Title: Zymomonas mobilis ZMO0002 Aminotransferase class I and II

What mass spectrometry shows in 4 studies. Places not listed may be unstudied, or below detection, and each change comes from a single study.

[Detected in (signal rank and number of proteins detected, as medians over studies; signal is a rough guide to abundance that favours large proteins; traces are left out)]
• cultured cells	no. 840 of 1600 (3 studies, 840 to 1000)

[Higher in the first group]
• Zymomonas mobilis ZM4 cells grown in rich medium with glucose | aerobic vs anaerobic growth, rich medium, growth phase | 2.9x (n=3)
• Zymomonas mobilis ZM4 cells grown in rich medium with glucose | aerobic vs anaerobic growth, rich medium, stationary phase | 5.1x (n=3)
• Zymomonas mobilis ZM4 cells grown in minimal medium with glucose vs Zymomonas mobilis ZM4 cells grown in rich medium with glucose | minimal vs rich medium, anaerobic, growth phase | 15x (n=3)
• Zymomonas mobilis ZM4 cells grown in minimal medium with glucose vs Zymomonas mobilis ZM4 cells grown in rich medium with glucose | minimal vs rich medium, anaerobic, stationary phase | 19x (n=3)

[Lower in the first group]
• anaerobic minimal-medium cultures of Zymomonas mobilis ZM4 grown on glucose | 6 h vs first sample during ammonium-limited shift to N2 fixation | 1.6x (n=3)
• Zymomonas mobilis ZM4 cultures grown anaerobically | 0.15 M isobutanol vs untreated minimal medium | 5.5x (n=4)